Caenorhabditis elegans cerk-1 Ceramide kinase 1

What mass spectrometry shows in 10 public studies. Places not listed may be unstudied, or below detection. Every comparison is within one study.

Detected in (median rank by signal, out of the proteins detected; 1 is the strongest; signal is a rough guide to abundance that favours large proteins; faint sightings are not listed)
* young adult: rank 1600 of 4900 (1 study)
* whole organism: rank 2300 of 5100 (3 studies, 1400 to 3200)
* whole animal: rank 2600 of 5500 (2 studies, 2500 to 2800)
* whole body: rank 2700 of 5300 (2 studies, 2200 to 3100)
* L4 larva: rank 3100 of 6000 (1 study)

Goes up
* whole adult C. elegans worms | day 5 vs day 1 of adulthood, wild type | 1.6× (n=4)
* whole adult C. elegans worms | day 15 vs day 1 of adulthood, wild type | 1.5× (n=4)
* whole adult Caenorhabditis elegans worms fed E. coli HT115 | adult day 12 vs adult day 2, both control RNAi | 1.6× (n=5)